Title: Proteome of asynchronous E-cadherin wild-type human breast epithelial cells (rows 1–173 of 6948)

This study asks why breast cancer cells that lose E-cadherin (CDH1), as in invasive lobular breast cancer, become highly sensitive to drugs that block the mitotic kinase Aurora A. The cells profiled here are the CDH1 wild-type partner of an isogenic pair of human breast cell lines. They were grown without cell-cycle synchronisation or drug treatment, giving a baseline for the engineered E-cadherin-null cells. Whole-cell lysates were digested and labelled with isobaric tags, and the proteome was measured in the peptides left over after phosphopeptide enrichment.

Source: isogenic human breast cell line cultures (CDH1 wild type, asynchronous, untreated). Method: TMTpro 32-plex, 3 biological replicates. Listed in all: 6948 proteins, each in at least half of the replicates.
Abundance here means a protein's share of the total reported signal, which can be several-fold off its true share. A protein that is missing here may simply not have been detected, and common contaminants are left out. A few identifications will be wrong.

{"Gene": "FLNB", "Protein": "Filamin-B", "Abundance (ppm)": 2700}
{"Gene": "PKM", "Protein": "Pyruvate kinase PKM", "Abundance (ppm)": 1800}
{"Gene": "LDHA", "Protein": "L-lactate dehydrogenase A chain", "Abundance (ppm)": 1700}
{"Gene": "MYH9", "Protein": "Myosin-9", "Abundance (ppm)": 1700}
{"Gene": "RPLP0", "Protein": "Large ribosomal subunit protein uL10", "Abundance (ppm)": 1500}
{"Gene": "TPI1", "Protein": "Triosephosphate isomerase", "Abundance (ppm)": 1500}
{"Gene": "MAP4", "Protein": "Microtubule-associated protein 4", "Abundance (ppm)": 1500}
{"Gene": "RRBP1", "Protein": "Ribosome-binding protein 1", "Abundance (ppm)": 1400}
{"Gene": "HSPA8", "Protein": "Heat shock cognate 71 kDa protein", "Abundance (ppm)": 1400}
{"Gene": "MYOF", "Protein": "Myoferlin", "Abundance (ppm)": 1400}
{"Gene": "ACLY", "Protein": "ATP-citrate synthase", "Abundance (ppm)": 1400}
{"Gene": "ENO1", "Protein": "Alpha-enolase", "Abundance (ppm)": 1300}
{"Gene": "DDX21", "Protein": "Nucleolar RNA helicase 2", "Abundance (ppm)": 1200}
{"Gene": "IPO5", "Protein": "Importin-5", "Abundance (ppm)": 1200}
{"Gene": "ALDOA", "Protein": "Fructose-bisphosphate aldolase A", "Abundance (ppm)": 1200}
{"Gene": "HSPA1B", "Protein": "Heat shock 70 kDa protein 1B", "Abundance (ppm)": 1200}
{"Gene": "HSPD1", "Protein": "60 kDa heat shock protein, mitochondrial", "Abundance (ppm)": 1200}
{"Gene": "ACTN4", "Protein": "Alpha-actinin-4", "Abundance (ppm)": 1200}
{"Gene": "PFN1", "Protein": "Profilin-1", "Abundance (ppm)": 1100}
{"Gene": "YWHAZ", "Protein": "14-3-3 protein zeta/delta", "Abundance (ppm)": 1100}
{"Gene": "SERPINB5", "Protein": "Serpin B5", "Abundance (ppm)": 1100}
{"Gene": "EEF1A1", "Protein": "Elongation factor 1-alpha 1", "Abundance (ppm)": 1100}
{"Gene": "ATP2A2", "Protein": "Sarcoplasmic/endoplasmic reticulum calcium ATPase 2", "Abundance (ppm)": 1100}
{"Gene": "GAPDH", "Protein": "Glyceraldehyde-3-phosphate dehydrogenase", "Abundance (ppm)": 1100}
{"Gene": "GART", "Protein": "Trifunctional purine biosynthetic protein adenosine-3", "Abundance (ppm)": 1100}
{"Gene": "ACACA", "Protein": "Acetyl-CoA carboxylase 1", "Abundance (ppm)": 1100}
{"Gene": "UBAP2L", "Protein": "Ubiquitin-associated protein 2-like", "Abundance (ppm)": 1100}
{"Gene": "HSPA4", "Protein": "Heat shock 70 kDa protein 4", "Abundance (ppm)": 1000}
{"Gene": "ACTN1", "Protein": "Alpha-actinin-1", "Abundance (ppm)": 1000}
{"Gene": "RPLP2", "Protein": "Large ribosomal subunit protein P2", "Abundance (ppm)": 1000}
{"Gene": "PA2G4", "Protein": "Proliferation-associated protein 2G4", "Abundance (ppm)": 1000}
{"Gene": "CCT8", "Protein": "T-complex protein 1 subunit theta", "Abundance (ppm)": 990}
{"Gene": "CTNNA1", "Protein": "Catenin alpha-1", "Abundance (ppm)": 950}
{"Gene": "RPL12", "Protein": "Large ribosomal subunit protein uL11", "Abundance (ppm)": 950}
{"Gene": "SNRNP200", "Protein": "U5 small nuclear ribonucleoprotein 200 kDa helicase", "Abundance (ppm)": 940}
{"Gene": "SYNE2", "Protein": "Nesprin-2", "Abundance (ppm)": 940}
{"Gene": "UBR4", "Protein": "E3 ubiquitin-protein ligase UBR4", "Abundance (ppm)": 930}
{"Gene": "PDCD6IP", "Protein": "Programmed cell death 6-interacting protein", "Abundance (ppm)": 930}
{"Gene": "GSPT1", "Protein": "Eukaryotic peptide chain release factor GTP-binding subunit ERF3A", "Abundance (ppm)": 920}
{"Gene": "CAND1", "Protein": "Cullin-associated NEDD8-dissociated protein 1", "Abundance (ppm)": 920}
{"Gene": "FLNA", "Protein": "Filamin-A", "Abundance (ppm)": 920}
{"Gene": "HSP90AB1", "Protein": "Heat shock protein HSP 90-beta", "Abundance (ppm)": 920}
{"Gene": "VDAC1", "Protein": "Non-selective voltage-gated ion channel VDAC1", "Abundance (ppm)": 910}
{"Gene": "ITGB4", "Protein": "Integrin beta-4", "Abundance (ppm)": 910}
{"Gene": "DHX9", "Protein": "ATP-dependent RNA helicase A", "Abundance (ppm)": 910}
{"Gene": "AKAP12", "Protein": "A-kinase anchor protein 12", "Abundance (ppm)": 910}
{"Gene": "ATP1A1", "Protein": "Sodium/potassium-transporting ATPase subunit alpha-1", "Abundance (ppm)": 900}
{"Gene": "RUVBL1", "Protein": "RuvB-like 1", "Abundance (ppm)": 900}
{"Gene": "HYOU1", "Protein": "Hypoxia up-regulated protein 1", "Abundance (ppm)": 900}
{"Gene": "PSMD2", "Protein": "26S proteasome non-ATPase regulatory subunit 2", "Abundance (ppm)": 900}
{"Gene": "CCT7", "Protein": "T-complex protein 1 subunit eta", "Abundance (ppm)": 890}
{"Gene": "EIF4G1", "Protein": "Eukaryotic translation initiation factor 4 gamma 1", "Abundance (ppm)": 890}
{"Gene": "ANXA2", "Protein": "Annexin A2", "Abundance (ppm)": 890}
{"Gene": "CCT5", "Protein": "T-complex protein 1 subunit epsilon", "Abundance (ppm)": 880}
{"Gene": "KRT7", "Protein": "Keratin, type II cytoskeletal 7", "Abundance (ppm)": 880}
{"Gene": "MYBBP1A", "Protein": "Myb-binding protein 1A", "Abundance (ppm)": 880}
{"Gene": "SLC3A2", "Protein": "Amino acid transporter heavy chain SLC3A2", "Abundance (ppm)": 880}
{"Gene": "TUBB", "Protein": "Tubulin beta chain", "Abundance (ppm)": 870}
{"Gene": "TPR", "Protein": "Nucleoprotein TPR", "Abundance (ppm)": 870}
{"Gene": "HSP90AA1", "Protein": "Heat shock protein HSP 90-alpha", "Abundance (ppm)": 870}
{"Gene": "HNRNPU", "Protein": "Heterogeneous nuclear ribonucleoprotein U", "Abundance (ppm)": 860}
{"Gene": "PRRC2C", "Protein": "Protein PRRC2C", "Abundance (ppm)": 850}
{"Gene": "TCOF1", "Protein": "Treacle protein", "Abundance (ppm)": 850}
{"Gene": "CFL1", "Protein": "Cofilin-1", "Abundance (ppm)": 850}
{"Gene": "MARCKS", "Protein": "Myristoylated alanine-rich C-kinase substrate", "Abundance (ppm)": 840}
{"Gene": "KPNB1", "Protein": "Importin subunit beta-1", "Abundance (ppm)": 840}
{"Gene": "CLIC1", "Protein": "Chloride intracellular channel protein 1", "Abundance (ppm)": 840}
{"Gene": "CNOT1", "Protein": "CCR4-NOT transcription complex subunit 1", "Abundance (ppm)": 840}
{"Gene": "NASP", "Protein": "Nuclear autoantigenic sperm protein", "Abundance (ppm)": 830}
{"Gene": "RPL9", "Protein": "Large ribosomal subunit protein uL6", "Abundance (ppm)": 830}
{"Gene": "SERBP1", "Protein": "SERPINE1 mRNA-binding protein 1", "Abundance (ppm)": 830}
{"Gene": "CCT3", "Protein": "T-complex protein 1 subunit gamma", "Abundance (ppm)": 830}
{"Gene": "DST", "Protein": "Dystonin", "Abundance (ppm)": 830}
{"Gene": "EIF3C", "Protein": "Eukaryotic translation initiation factor 3 subunit C", "Abundance (ppm)": 820}
{"Gene": "RANBP2", "Protein": "E3 SUMO-protein ligase RanBP2", "Abundance (ppm)": 820}
{"Gene": "VCL", "Protein": "Vinculin", "Abundance (ppm)": 810}
{"Gene": "ETF1", "Protein": "Eukaryotic peptide chain release factor subunit 1", "Abundance (ppm)": 810}
{"Gene": "MVP", "Protein": "Major vault protein", "Abundance (ppm)": 800}
{"Gene": "PFKP", "Protein": "ATP-dependent 6-phosphofructokinase, platelet type", "Abundance (ppm)": 800}
{"Gene": "MAP1B", "Protein": "Microtubule-associated protein 1B", "Abundance (ppm)": 790}
{"Gene": "EEF1G", "Protein": "Elongation factor 1-gamma", "Abundance (ppm)": 790}
{"Gene": "GSTP1", "Protein": "Glutathione S-transferase P", "Abundance (ppm)": 790}
{"Gene": "BASP1", "Protein": "Brain acid soluble protein 1", "Abundance (ppm)": 790}
{"Gene": "RPSA", "Protein": "Small ribosomal subunit protein uS2", "Abundance (ppm)": 790}
{"Gene": "PSMD11", "Protein": "26S proteasome non-ATPase regulatory subunit 11", "Abundance (ppm)": 780}
{"Gene": "CRYBG1", "Protein": "Beta/gamma crystallin domain-containing protein 1", "Abundance (ppm)": 780}
{"Gene": "CAPZA1", "Protein": "F-actin-capping protein subunit alpha-1", "Abundance (ppm)": 780}
{"Gene": "FH", "Protein": "Fumarate hydratase, mitochondrial", "Abundance (ppm)": 770}
{"Gene": "RPL23", "Protein": "Large ribosomal subunit protein uL14", "Abundance (ppm)": 770}
{"Gene": "PGK1", "Protein": "Phosphoglycerate kinase 1", "Abundance (ppm)": 770}
{"Gene": "HSPA5", "Protein": "Endoplasmic reticulum chaperone BiP", "Abundance (ppm)": 760}
{"Gene": "LTA4H", "Protein": "Leukotriene A-4 hydrolase", "Abundance (ppm)": 760}
{"Gene": "RPS3", "Protein": "Small ribosomal subunit protein uS3", "Abundance (ppm)": 760}
{"Gene": "RPL3", "Protein": "Large ribosomal subunit protein uL3", "Abundance (ppm)": 750}
{"Gene": "LMNA", "Protein": "Prelamin-A/C", "Abundance (ppm)": 750}
{"Gene": "MYO1B", "Protein": "Unconventional myosin-Ib", "Abundance (ppm)": 740}
{"Gene": "TUBA4A", "Protein": "Tubulin alpha-4A chain", "Abundance (ppm)": 740}
{"Gene": "RPL11", "Protein": "Large ribosomal subunit protein uL5", "Abundance (ppm)": 740}
{"Gene": "SF3B3", "Protein": "Splicing factor 3B subunit 3", "Abundance (ppm)": 740}
{"Gene": "EIF3D", "Protein": "Eukaryotic translation initiation factor 3 subunit D", "Abundance (ppm)": 740}
{"Gene": "LDHB", "Protein": "L-lactate dehydrogenase B chain", "Abundance (ppm)": 740}
{"Gene": "ATP5F1A", "Protein": "ATP synthase F(1) complex subunit alpha, mitochondrial", "Abundance (ppm)": 740}
{"Gene": "VCP", "Protein": "Transitional endoplasmic reticulum ATPase", "Abundance (ppm)": 730}
{"Gene": "MDH2", "Protein": "Malate dehydrogenase, mitochondrial", "Abundance (ppm)": 730}
{"Gene": "SEC31A", "Protein": "Protein transport protein Sec31A", "Abundance (ppm)": 730}
{"Gene": "LAMA3", "Protein": "Laminin subunit alpha-3", "Abundance (ppm)": 720}
{"Gene": "DDX1", "Protein": "ATP-dependent RNA helicase DDX1", "Abundance (ppm)": 720}
{"Gene": "ARF4", "Protein": "ADP-ribosylation factor 4", "Abundance (ppm)": 720}
{"Gene": "HDLBP", "Protein": "Vigilin", "Abundance (ppm)": 720}
{"Gene": "PCNA", "Protein": "Proliferating cell nuclear antigen", "Abundance (ppm)": 720}
{"Gene": "RPL10A", "Protein": "Large ribosomal subunit protein uL1", "Abundance (ppm)": 720}
{"Gene": "SEPTIN9", "Protein": "Septin-9", "Abundance (ppm)": 710}
{"Gene": "LARS1", "Protein": "Leucine--tRNA ligase, cytoplasmic", "Abundance (ppm)": 710}
{"Gene": "EIF2A", "Protein": "Eukaryotic translation initiation factor 2A", "Abundance (ppm)": 710}
{"Gene": "CSE1L", "Protein": "Exportin-2", "Abundance (ppm)": 710}
{"Gene": "PAICS", "Protein": "Bifunctional phosphoribosylaminoimidazole carboxylase/phosphoribosylaminoimidazole succinocarboxamide synthetase", "Abundance (ppm)": 710}
{"Gene": "SERPINH1", "Protein": "Serpin H1", "Abundance (ppm)": 700}
{"Gene": "MKI67", "Protein": "Proliferation marker protein Ki-67", "Abundance (ppm)": 700}
{"Gene": "TKT", "Protein": "Transketolase", "Abundance (ppm)": 700}
{"Gene": "MIA3", "Protein": "Transport and Golgi organization protein 1 homolog", "Abundance (ppm)": 700}
{"Gene": "HNRNPUL2", "Protein": "Heterogeneous nuclear ribonucleoprotein U-like protein 2", "Abundance (ppm)": 690}
{"Gene": "MYH10", "Protein": "Myosin-10", "Abundance (ppm)": 690}
{"Gene": "WDR1", "Protein": "WD repeat-containing protein 1", "Abundance (ppm)": 680}
{"Gene": "ACTA2", "Protein": "Actin, aortic smooth muscle", "Abundance (ppm)": 680}
{"Gene": "SYNCRIP", "Protein": "Heterogeneous nuclear ribonucleoprotein Q", "Abundance (ppm)": 680}
{"Gene": "GCN1", "Protein": "Stalled ribosome sensor GCN1", "Abundance (ppm)": 680}
{"Gene": "FASN", "Protein": "Fatty acid synthase", "Abundance (ppm)": 680}
{"Gene": "AHNAK2", "Protein": "Protein AHNAK2", "Abundance (ppm)": 680}
{"Gene": "DDX3X", "Protein": "ATP-dependent RNA helicase DDX3X", "Abundance (ppm)": 680}
{"Gene": "EIF4A1", "Protein": "Eukaryotic initiation factor 4A-I", "Abundance (ppm)": 680}
{"Gene": "ASCC3", "Protein": "Activating signal cointegrator 1 complex subunit 3", "Abundance (ppm)": 680}
{"Gene": "PCBP1", "Protein": "Poly(rC)-binding protein 1", "Abundance (ppm)": 680}
{"Gene": "GOT2", "Protein": "Aspartate aminotransferase, mitochondrial", "Abundance (ppm)": 670}
{"Gene": "CAP1", "Protein": "Adenylyl cyclase-associated protein 1", "Abundance (ppm)": 670}
{"Gene": "CUL4B", "Protein": "Cullin-4B", "Abundance (ppm)": 670}
{"Gene": "NPM1", "Protein": "Nucleophosmin", "Abundance (ppm)": 670}
{"Gene": "PAK2", "Protein": "Serine/threonine-protein kinase PAK 2", "Abundance (ppm)": 670}
{"Gene": "EHD4", "Protein": "EH domain-containing protein 4", "Abundance (ppm)": 670}
{"Gene": "RPL7A", "Protein": "Large ribosomal subunit protein eL8", "Abundance (ppm)": 670}
{"Gene": "ILF3", "Protein": "Interleukin enhancer-binding factor 3", "Abundance (ppm)": 670}
{"Gene": "RPL4", "Protein": "Large ribosomal subunit protein uL4", "Abundance (ppm)": 670}
{"Gene": "PTBP1", "Protein": "Polypyrimidine tract-binding protein 1", "Abundance (ppm)": 670}
{"Gene": "TNKS1BP1", "Protein": "182 kDa tankyrase-1-binding protein", "Abundance (ppm)": 670}
{"Gene": "YWHAE", "Protein": "14-3-3 protein epsilon", "Abundance (ppm)": 660}
{"Gene": "EFTUD2", "Protein": "116 kDa U5 small nuclear ribonucleoprotein component", "Abundance (ppm)": 660}
{"Gene": "DDX5", "Protein": "Probable ATP-dependent RNA helicase DDX5", "Abundance (ppm)": 660}
{"Gene": "HEATR1", "Protein": "HEAT repeat-containing protein 1", "Abundance (ppm)": 660}
{"Gene": "VIM", "Protein": "Vimentin", "Abundance (ppm)": 660}
{"Gene": "PDIA4", "Protein": "Protein disulfide-isomerase A4", "Abundance (ppm)": 660}
{"Gene": "EIF5B", "Protein": "Eukaryotic translation initiation factor 5B", "Abundance (ppm)": 660}
{"Gene": "PRMT1", "Protein": "Protein arginine N-methyltransferase 1", "Abundance (ppm)": 660}
{"Gene": "EHD1", "Protein": "EH domain-containing protein 1", "Abundance (ppm)": 650}
{"Gene": "CCT4", "Protein": "T-complex protein 1 subunit delta", "Abundance (ppm)": 650}
{"Gene": "USP9X", "Protein": "Ubiquitin carboxyl-terminal hydrolase 9X", "Abundance (ppm)": 650}
{"Gene": "KTN1", "Protein": "Kinectin", "Abundance (ppm)": 650}
{"Gene": "LGALS1", "Protein": "Galectin-1", "Abundance (ppm)": 650}
{"Gene": "XRCC6", "Protein": "X-ray repair cross-complementing protein 6", "Abundance (ppm)": 640}
{"Gene": "FSCN1", "Protein": "Fascin", "Abundance (ppm)": 640}
{"Gene": "CLUH", "Protein": "Clustered mitochondria protein homolog", "Abundance (ppm)": 640}
{"Gene": "RPL32", "Protein": "Large ribosomal subunit protein eL32", "Abundance (ppm)": 640}
{"Gene": "PDLIM5", "Protein": "PDZ and LIM domain protein 5", "Abundance (ppm)": 640}
{"Gene": "NUMA1", "Protein": "Nuclear mitotic apparatus protein 1", "Abundance (ppm)": 640}
{"Gene": "UTP20", "Protein": "Small subunit processome component 20 homolog", "Abundance (ppm)": 640}
{"Gene": "EIF4G2", "Protein": "Eukaryotic translation initiation factor 4 gamma 2", "Abundance (ppm)": 640}
{"Gene": "MACF1", "Protein": "Microtubule-actin cross-linking factor 1, isoforms 1/2/3/4/5", "Abundance (ppm)": 640}
{"Gene": "LRRFIP1", "Protein": "Leucine-rich repeat flightless-interacting protein 1", "Abundance (ppm)": 630}
{"Gene": "PCBP2", "Protein": "Poly(rC)-binding protein 2", "Abundance (ppm)": 630}
{"Gene": "MATR3", "Protein": "Matrin-3", "Abundance (ppm)": 630}
{"Gene": "ATIC", "Protein": "Bifunctional purine biosynthesis protein ATIC", "Abundance (ppm)": 630}
{"Gene": "PPA1", "Protein": "Inorganic pyrophosphatase", "Abundance (ppm)": 630}
{"Gene": "MTHFD1", "Protein": "C-1-tetrahydrofolate synthase, cytoplasmic", "Abundance (ppm)": 630}
{"Gene": "CCT2", "Protein": "T-complex protein 1 subunit beta", "Abundance (ppm)": 630}
{"Gene": "XPO1", "Protein": "Exportin-1", "Abundance (ppm)": 630}

The most abundant proteins are typical of proliferating cultured cells: glycolytic enzymes (PKM, LDHA, TPI1, ENO1, ALDOA, GAPDH), ribosomal proteins, chaperones, actin cross-linkers such as filamin-B and the alpha-actinins, and the non-muscle myosin motor myosin-9. Epithelial features also show near the top, including integrin beta-4 (a hemidesmosome component), maspin (SERPINB5) and alpha-catenin (CTNNA1), a partner of E-cadherin at adherens junctions. Values are each protein's share of total measured intensity, not absolute amounts. The three replicates are repeat cultures of a single cell line, not independent individuals.